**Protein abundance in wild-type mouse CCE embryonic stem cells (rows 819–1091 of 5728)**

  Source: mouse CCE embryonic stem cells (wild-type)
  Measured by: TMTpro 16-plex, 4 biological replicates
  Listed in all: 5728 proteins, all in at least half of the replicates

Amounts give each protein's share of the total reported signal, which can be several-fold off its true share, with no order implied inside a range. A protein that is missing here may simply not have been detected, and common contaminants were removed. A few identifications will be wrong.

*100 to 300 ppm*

| symbol | protein id | description |
| --- | --- | --- |
| Abt1 | Q9QYL7 | Activator of basal transcription 1 |
| Acad9 | Q8JZN5 | Complex I assembly factor ACAD9, mitochondrial |
| Acin1 | Q9JIX8 | Apoptotic chromatin condensation inducer in the nucleus |
| Acp1 | Q9D358 | Low molecular weight phosphotyrosine protein phosphatase |
| Actr1a | P61164 | Alpha-centractin |
| Actr2 | P61161 | Actin-related protein 2 |
| Adrm1 | Q9JKV1 | Proteasomal ubiquitin receptor ADRM1 |
| Adsl | P54822 | Adenylosuccinate lyase |
| Agps | Q8C0I1 | Alkyldihydroxyacetonephosphate synthase, peroxisomal |
| Aifm1 | Q9Z0X1 | Apoptosis-inducing factor 1, mitochondrial |
| Akr1a1 | Q9JII6 | Aldo-keto reductase family 1 member A1 |
| Alyref | O08583 | THO complex subunit 4 |
| Ankrd17 | Q99NH0 | Ankyrin repeat domain-containing protein 17 |
| Anxa11 | P97384 | Annexin A11 |
| Anxa5 | P48036 | Annexin A5 |
| Ap3d1 | O54774 | AP-3 complex subunit delta-1 |
| Arid1a | A2BH40 | AT-rich interactive domain-containing protein 1A |
| Arpc2 | Q9CVB6 | Actin-related protein 2/3 complex subunit 2 |
| Arpc4 | P59999 | Actin-related protein 2/3 complex subunit 4 |
| Aspscr1 | Q8VBT9 | Tether containing UBX domain for GLUT4 |
| Atp1b1 | P14094 | Sodium/potassium-transporting ATPase subunit beta-1 |
| Atp2a3 | Q64518 | Sarcoplasmic/endoplasmic reticulum calcium ATPase 3 |
| Atp5f1e | P56382 | ATP synthase F(1) complex subunit epsilon, mitochondrial |
| Atp5if1 | O35143 | ATPase inhibitor, mitochondrial |
| Atp6v1e1 | P50518 | V-type proton ATPase subunit E 1 |
| Bax | Q07813 | Apoptosis regulator BAX |
| Bcam | Q9R069 | Basal cell adhesion molecule |
| Bcap31 | Q61335 | B-cell receptor-associated protein 31 |
| Bcat2 | O35855 | Branched-chain-amino-acid aminotransferase, mitochondrial |
| Bckdha | P50136 | 2-oxoisovalerate dehydrogenase subunit alpha, mitochondrial |
| Bclaf1 | Q8K019 | Bcl-2-associated transcription factor 1 |
| Bsg | P18572 | Basigin |
| Ca2 | P00920 | Carbonic anhydrase 2 |
| Cab39 | Q06138 | Calcium-binding protein 39 |
| Calm1 | P0DP26 | Calmodulin-1 |
| Calu | O35887 | Calumenin |
| Capn2 | O08529 | Calpain-2 catalytic subunit |
| Cbr1 | P48758 | Carbonyl reductase [NADPH] 1 |
| Cdc42 | P60766 | Cell division control protein 42 homolog |
| Cdk12 | Q14AX6 | Cyclin-dependent kinase 12 |
| Cdk4 | P30285 | Cyclin-dependent kinase 4 |
| Celf1 | P28659 | CUGBP Elav-like family member 1 |
| Cfdp1 | O88271 | Craniofacial development protein 1 |
| Chordc1 | Q9D1P4 | Cysteine and histidine-rich domain-containing protein 1 |
| Ciapin1 | Q8WTY4 | Anamorsin |
| Clic1 | Q9Z1Q5 | Chloride intracellular channel protein 1 |
| Cops5 | O35864 | COP9 signalosome complex subunit 5 |
| Cops6 | O88545 | COP9 signalosome complex subunit 6 |
| Cotl1 | Q9CQI6 | Coactosin-like protein |
| Cpne3 | Q8BT60 | Copine-3 |
| Cpsf6 | Q6NVF9 | Cleavage and polyadenylation specificity factor subunit 6 |
| Ctbp1 | O88712 | C-terminal-binding protein 1 |
| Ctnnbl1 | Q9CWL8 | Beta-catenin-like protein 1 |
| Cul4a | Q3TCH7 | Cullin-4A |
| Cul5 | Q9D5V5 | Cullin-5 |
| Cyc1 | Q9D0M3 | Cytochrome c1, heme protein, mitochondrial |
| Cyfip1 | Q7TMB8 | Cytoplasmic FMR1-interacting protein 1 |
| Dbnl | Q62418 | Drebrin-like protein |
| Dctn1 | O08788 | Dynactin subunit 1 |
| Ddx19a | Q61655 | ATP-dependent RNA helicase DDX19A |
| Ddx6 | P54823 | Probable ATP-dependent RNA helicase DDX6 |
| Dld | O08749 | Dihydrolipoyl dehydrogenase, mitochondrial |
| Dlst | Q9D2G2 | Dihydrolipoyllysine-residue succinyltransferase component of 2-oxoglutarate dehydrogenase complex, mitochondrial |
| Dnajc2 | P54103 | DnaJ homolog subfamily C member 2 |
| Dnpep | Q9Z2W0 | Aspartyl aminopeptidase |
| Dppa5a | Q9CQS7 | Developmental pluripotency-associated protein 5A |
| Drg1 | P32233 | Developmentally-regulated GTP-binding protein 1 |
| Drg2 | Q9QXB9 | Developmentally-regulated GTP-binding protein 2 |
| Edf1 | Q9JMG1 | Endothelial differentiation-related factor 1 |
| Eif1a | Q60872 | Eukaryotic translation initiation factor 1A |
| Eif1ax | Q8BMJ3 | Eukaryotic translation initiation factor 1A, X-chromosomal |
| Eif2b1 | Q99LC8 | Translation initiation factor eIF2B subunit alpha |
| Eif3m | Q99JX4 | Eukaryotic translation initiation factor 3 subunit M |
| Eif4g3 | Q80XI3 | Eukaryotic translation initiation factor 4 gamma 3 |
| Eif6 | O55135 | Eukaryotic translation initiation factor 6 |
| Elac2 | Q80Y81 | Zinc phosphodiesterase ELAC protein 2 |
| Elp1 | Q7TT37 | Elongator complex protein 1 |
| Elp2 | Q91WG4 | Elongator complex protein 2 |
| Fam169a | Q5XG69 | Soluble lamin-associated protein of 75 kDa |
| Fbl | P35550 | rRNA 2'-O-methyltransferase fibrillarin |
| Fdps | Q920E5 | Farnesyl pyrophosphate synthase |
| Fermt2 | Q8CIB5 | Fermitin family homolog 2 |
| Fxr2 | Q9WVR4 | RNA-binding protein FXR2 |
| Fyn | P39688 | Tyrosine-protein kinase Fyn |
| Gemin5 | Q8BX17 | Gem-associated protein 5 |
| Get3 | O54984 | ATPase GET3 |
| Gfpt2 | Q9Z2Z9 | Glutamine--fructose-6-phosphate aminotransferase [isomerizing] 2 |
| Gldc | Q91W43 | Glycine dehydrogenase (decarboxylating), mitochondrial |
| Gnb1 | P62874 | Guanine nucleotide-binding protein G(I)/G(S)/G(T) subunit beta-1 |
| Gnb2 | P62880 | Guanine nucleotide-binding protein G(I)/G(S)/G(T) subunit beta-2 |
| Gnl3 | Q8CI11 | Guanine nucleotide-binding protein-like 3 |
| Gnpda1 | O88958 | Glucosamine-6-phosphate deaminase 1 |
| Gpt2 | Q8BGT5 | Alanine aminotransferase 2 |
| Gspt2 | Q149F3 | Eukaryotic peptide chain release factor GTP-binding subunit ERF3B |
| Gsr | P47791 | Glutathione reductase, mitochondrial |
| Gtpbp4 | Q99ME9 | GTP-binding protein 4 |
| Hars2 | Q99KK9 | Histidine--tRNA ligase, mitochondrial |
| Hck | P08103 | Tyrosine-protein kinase HCK |
| Hdac2 | P70288 | Histone deacetylase 2 |
| Hdgf | P51859 | Hepatoma-derived growth factor |
| Herc4 | Q6PAV2 | Probable E3 ubiquitin-protein ligase HERC4 |
| Hmmr | Q00547 | Hyaluronan mediated motility receptor |
| Hspa14 | Q99M31 | Heat shock 70 kDa protein 14 |
| Hspa4l | P48722 | Heat shock 70 kDa protein 4L |
| Idi1 | P58044 | Isopentenyl-diphosphate Delta-isomerase 1 |
| Igf2bp3 | Q9CPN8 | Insulin-like growth factor 2 mRNA-binding protein 3 |
| Impa1 | O55023 | Inositol monophosphatase 1 |
| Impa2 | Q91UZ5 | Inositol monophosphatase 2 |
| Ipo9 | Q91YE6 | Importin-9 |
| Irf2bpl | Q8K3X4 | Probable E3 ubiquitin-protein ligase IRF2BPL |
| Ist1 | Q9CX00 | IST1 homolog |
| Larp4 | Q8BWW4 | La-related protein 4 |
| Lgals1 | P16045 | Galectin-1 |
| Lman1 | Q9D0F3 | Protein ERGIC-53 |
| Lrrc47 | Q505F5 | Leucine-rich repeat-containing protein 47 |
| Lsm7 | Q9CQQ8 | U6 snRNA-associated Sm-like protein LSm7 |
| Luc7l | Q9CYI4 | Putative RNA-binding protein Luc7-like 1 |
| Luc7l2 | Q7TNC4 | Putative RNA-binding protein Luc7-like 2 |
| Luzp1 | Q8R4U7 | Leucine zipper protein 1 |
| M6pr | P24668 | Cation-dependent mannose-6-phosphate receptor |
| Magoh | P61327 | Protein mago nashi homolog |
| Map1a | Q9QYR6 | Microtubule-associated protein 1A |
| Map1b | P14873 | Microtubule-associated protein 1B |
| Map2k1 | P31938 | Dual specificity mitogen-activated protein kinase kinase 1 |
| Map2k2 | Q63932 | Dual specificity mitogen-activated protein kinase kinase 2 |
| Mapk3 | Q63844 | Mitogen-activated protein kinase 3 |
| Mat1a | Q91X83 | S-adenosylmethionine synthase isoform type-1 |
| Mat2b | Q99LB6 | Methionine adenosyltransferase 2 subunit beta |
| Mesd | Q9ERE7 | LRP chaperone MESD |
| Mlec | Q6ZQI3 | Malectin |
| Mov10 | P23249 | Putative helicase MOV-10 |
| Msto1 | Q2YDW2 | Protein misato homolog 1 |
| Myl12b | Q3THE2 | Myosin regulatory light chain 12B |
| Myl6 | Q60605 | Myosin light polypeptide 6 |
| Myof | Q69ZN7 | Myoferlin |
| Naa25 | Q8BWZ3 | N-alpha-acetyltransferase 25, NatB auxiliary subunit |
| Naa50 | Q6PGB6 | N-alpha-acetyltransferase 50 |
| Niban2 | Q8R1F1 | Protein Niban 2 |
| Nit2 | Q9JHW2 | Omega-amidase NIT2 |
| Nmt1 | O70310 | Glycylpeptide N-tetradecanoyltransferase 1 |
| Nomo1 | Q6GQT9 | BOS complex subunit NOMO1 |
| Npm3 | Q9CPP0 | Nucleoplasmin-3 |
| Nub1 | P54729 | NEDD8 ultimate buster 1 |
| Nufip2 | Q5F2E7 | FMR1-interacting protein NUFIP2 |
| Numa1 | E9Q7G0 | Nuclear mitotic apparatus protein 1 |
| Nup107 | Q8BH74 | Nuclear pore complex protein Nup107 |
| Nup133 | Q8R0G9 | Nuclear pore complex protein Nup133 |
| Nup214 | Q80U93 | Nuclear pore complex protein Nup214 |
| Nup50 | Q9JIH2 | Nuclear pore complex protein Nup50 |
| Nutf2 | P61971 | Nuclear transport factor 2 |
| Ogdh | Q60597 | 2-oxoglutarate dehydrogenase complex component E1 |
| Ogt | Q8CGY8 | UDP-N-acetylglucosamine--peptide N-acetylglucosaminyltransferase 110 kDa subunit |
| Oxsr1 | Q6P9R2 | Serine/threonine-protein kinase OSR1 |
| Pabpn1 | Q8CCS6 | Polyadenylate-binding protein 2 |
| Pak2 | Q8CIN4 | Serine/threonine-protein kinase PAK 2 |
| Papola | Q61183 | Poly(A) polymerase alpha |
| Pdcd6ip | Q9WU78 | Programmed cell death 6-interacting protein |
| Pds5b | Q4VA53 | Sister chromatid cohesion protein PDS5 homolog B |
| Pfdn1 | Q9CWM4 | Prefoldin subunit 1 |
| Pitpnb | P53811 | Phosphatidylinositol transfer protein beta isoform |
| Pitrm1 | Q8K411 | Presequence protease, mitochondrial |
| Plcb3 | P51432 | 1-phosphatidylinositol 4,5-bisphosphate phosphodiesterase beta-3 |
| Plin3 | Q9DBG5 | Perilipin-3 |
| Pml | Q60953 | Protein PML |
| Pmpcb | Q9CXT8 | Mitochondrial-processing peptidase subunit beta |
| Pno1 | Q9CPS7 | RNA-binding protein PNO1 |
| Pola1 | P33609 | DNA polymerase alpha catalytic subunit |
| Pold1 | P52431 | DNA polymerase delta catalytic subunit |
| Ppif | Q99KR7 | Peptidyl-prolyl cis-trans isomerase F, mitochondrial |
| Ppih | Q9D868 | Peptidyl-prolyl cis-trans isomerase H |
| Ppil1 | Q9D0W5 | Peptidyl-prolyl cis-trans isomerase-like 1 |
| Ppm1g | Q61074 | Protein phosphatase 1G |
| Ppp1cc | P63087 | Serine/threonine-protein phosphatase PP1-gamma catalytic subunit |
| Ppp2r2a | Q6P1F6 | Serine/threonine-protein phosphatase 2A 55 kDa regulatory subunit B alpha isoform |
| Ppp5c | Q60676 | Serine/threonine-protein phosphatase 5 |
| Prpf3 | Q922U1 | U4/U6 small nuclear ribonucleoprotein Prp3 |
| Prpf4 | Q9DAW6 | U4/U6 small nuclear ribonucleoprotein Prp4 |
| Prpf6 | Q91YR7 | Pre-mRNA-processing factor 6 |
| Psmb7 | P70195 | Proteasome subunit beta type-7 |
| Psmd4 | O35226 | 26S proteasome non-ATPase regulatory subunit 4 |
| Psmd7 | P26516 | 26S proteasome non-ATPase regulatory subunit 7 |
| Pspc1 | Q8R326 | Paraspeckle component 1 |
| Ptk7 | Q8BKG3 | Inactive tyrosine-protein kinase 7 |
| Pycr2 | Q922Q4 | Pyrroline-5-carboxylate reductase 2 |
| Rab12 | P35283 | Ras-related protein Rab-12 |
| Rab13 | Q9DD03 | Ras-related protein Rab-13 |
| Rab39b | Q8BHC1 | Ras-related protein Rab-39B |
| Rab3a | P63011 | Ras-related protein Rab-3A |
| Rab3d | P35276 | Ras-related protein Rab-3D |
| Rab4a | P56371 | Ras-related protein Rab-4A |
| Rab4b | Q91ZR1 | Ras-related protein Rab-4B |
| Rab5c | P35278 | Ras-related protein Rab-5C |
| Rac1 | P63001 | Ras-related C3 botulinum toxin substrate 1 |
| Rad23b | P54728 | UV excision repair protein RAD23 homolog B |
| Rae1 | Q8C570 | mRNA export factor |
| Rbm14 | Q8C2Q3 | RNA-binding protein 14 |
| Rbm17 | Q8JZX4 | Splicing factor 45 |
| Rbm25 | B2RY56 | RNA-binding protein 25 |
| Rbm26 | Q6NZN0 | RNA-binding protein 26 |
| Rbm39 | Q8VH51 | RNA-binding protein 39 |
| Rbpj | P31266 | Recombining binding protein suppressor of hairless |
| Rfc2 | Q9WUK4 | Replication factor C subunit 2 |
| Rfc5 | Q9D0F6 | Replication factor C subunit 5 |
| Rnh1 | Q91VI7 | Ribonuclease inhibitor |
| Rpl22l1 | Q9D7S7 | Ribosomal protein eL22-like 1 |
| Rpl37a | P61514 | Large ribosomal subunit protein eL43 |
| Rps6ka3 | P18654 | Ribosomal protein S6 kinase alpha-3 |
| Safb | D3YXK2 | Scaffold attachment factor B1 |
| Sall4 | Q8BX22 | Sal-like protein 4 |
| Sap18 | O55128 | Histone deacetylase complex subunit SAP18 |
| Sart3 | Q9JLI8 | Spliceosome associated factor 3, U4/U6 recycling protein |
| Sbds | P70122 | Ribosome maturation protein SBDS |
| Scpep1 | Q920A5 | Retinoid-inducible serine carboxypeptidase |
| Sec61a1 | P61620 | Protein transport protein Sec61 subunit alpha isoform 1 |
| Sec61a2 | Q9JLR1 | Protein transport protein Sec61 subunit alpha isoform 2 |
| Septin9 | Q80UG5 | Septin-9 |
| Sf1 | Q64213 | Splicing factor 1 |
| Skic8 | Q9ERF3 | Superkiller complex protein 8 |
| Skp1 | Q9WTX5 | S-phase kinase-associated protein 1 |
| Skt | A2AQ25 | Sickle tail protein |
| Slc25a13 | Q9QXX4 | Electrogenic aspartate/glutamate antiporter SLC25A13, mitochondrial |
| Slc25a20 | Q9Z2Z6 | Mitochondrial carnitine/acylcarnitine carrier protein |
| Slc7a5 | Q9Z127 | Large neutral amino acids transporter small subunit 1 |
| Smarcc2 | Q6PDG5 | SWI/SNF complex subunit SMARCC2 |
| Smu1 | Q3UKJ7 | WD40 repeat-containing protein SMU1 |
| Snrpa1 | P57784 | U2 small nuclear ribonucleoprotein A' |
| Snrpb2 | Q9CQI7 | U2 small nuclear ribonucleoprotein B'' |
| Snu13 | Q9D0T1 | NHP2-like protein 1 |
| Sox2 | P48432 | Transcription factor SOX-2 |
| Stt3a | P46978 | Dolichyl-diphosphooligosaccharide--protein glycosyltransferase subunit STT3A |
| Sucla2 | Q9Z2I9 | Succinate--CoA ligase [ADP-forming] subunit beta, mitochondrial |
| Suclg2 | Q9Z2I8 | Succinate--CoA ligase [GDP-forming] subunit beta, mitochondrial |
| Sympk | Q80X82 | Symplekin |
| Tbcb | Q9D1E6 | Tubulin-folding cofactor B |
| Tial1 | P70318 | Nucleolysin TIAR |
| Tmed10 | Q9D1D4 | Transmembrane emp24 domain-containing protein 10 |
| Tmed9 | Q99KF1 | Transmembrane emp24 domain-containing protein 9 |
| Tns3 | Q5SSZ5 | Tensin-3 |
| Tomm40 | Q9QYA2 | Mitochondrial import receptor subunit TOM40 homolog |
| Tra2b | P62996 | Transformer-2 protein homolog beta |
| Trim25 | Q61510 | E3 ubiquitin/ISG15 ligase TRIM25 |
| Trip13 | Q3UA06 | Pachytene checkpoint protein 2 homolog |
| Tsn | Q62348 | Translin |
| Ttk | P35761 | Dual specificity protein kinase TTK |
| U2surp | Q6NV83 | U2 snRNP-associated SURP motif-containing protein |
| Uba6 | Q8C7R4 | Ubiquitin-like modifier-activating enzyme 6 |
| Ube2t | Q9CQ37 | Ubiquitin-conjugating enzyme E2 T |
| Ube4b | Q9ES00 | Ubiquitin conjugation factor E4 B |
| Ubr2 | Q6WKZ8 | E3 ubiquitin-protein ligase UBR2 |
| Ubr7 | Q8BU04 | Putative E3 ubiquitin-protein ligase UBR7 |
| Uchl1 | Q9R0P9 | Ubiquitin carboxyl-terminal hydrolase isozyme L1 |
| Uchl3 | Q9JKB1 | Ubiquitin carboxyl-terminal hydrolase isozyme L3 |
| Uchl5 | Q9WUP7 | Ubiquitin carboxyl-terminal hydrolase isozyme L5 |
| Uggt1 | Q6P5E4 | UDP-glucose:glycoprotein glucosyltransferase 1 |
| Uqcrb | Q9D855 | Cytochrome b-c1 complex subunit 7 |
| Usp15 | Q8R5H1 | Ubiquitin carboxyl-terminal hydrolase 15 |
| Utf1 | Q6J1H4 | Undifferentiated embryonic cell transcription factor 1 |
| Vasp | P70460 | Vasodilator-stimulated phosphoprotein |
| Wapl | Q65Z40 | Wings apart-like protein homolog |
| Wbp11 | Q923D5 | WW domain-binding protein 11 |
| Wdr77 | Q99J09 | Methylosome protein WDR77 |
| Wdtc1 | Q80ZK9 | WD and tetratricopeptide repeats protein 1 |
| Wnk1 | P83741 | Serine/threonine-protein kinase WNK1 |
| Xpnpep1 | Q6P1B1 | Xaa-Pro aminopeptidase 1 |
| Xpo7 | Q9EPK7 | Exportin-7 |
| Xpot | Q9CRT8 | Exportin-T |
| Xrcc5 | P27641 | X-ray repair cross-complementing protein 5 |
| Xrn2 | Q9DBR1 | 5'-3' exoribonuclease 2 |
| Yes1 | Q04736 | Tyrosine-protein kinase Yes |
| Ythdf1 | P59326 | YTH domain-containing family protein 1 |
| Ythdf2 | Q91YT7 | YTH domain-containing family protein 2 |
| Ythdf3 | Q8BYK6 | YTH domain-containing family protein 3 |
| Zc3h15 | Q3TIV5 | Zinc finger CCCH domain-containing protein 15 |